Amuc_1176 (TIGR01777 family protein) in Akkermansia muciniphila

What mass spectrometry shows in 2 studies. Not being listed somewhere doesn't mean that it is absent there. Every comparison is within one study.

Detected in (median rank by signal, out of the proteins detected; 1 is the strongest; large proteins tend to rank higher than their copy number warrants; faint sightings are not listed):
cultured cells	no. 910 of 1500 (1 study)

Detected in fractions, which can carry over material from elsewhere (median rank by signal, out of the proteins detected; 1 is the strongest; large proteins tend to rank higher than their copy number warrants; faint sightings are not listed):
cultured cells, extracellular vesicles	no. 200 of 1200 (1 study)

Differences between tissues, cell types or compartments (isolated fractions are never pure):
extracellular vesicles vs EV-free supernatant [secreted fractions of Akkermansia muciniphila culture medium]: 7.2× higher (n=3)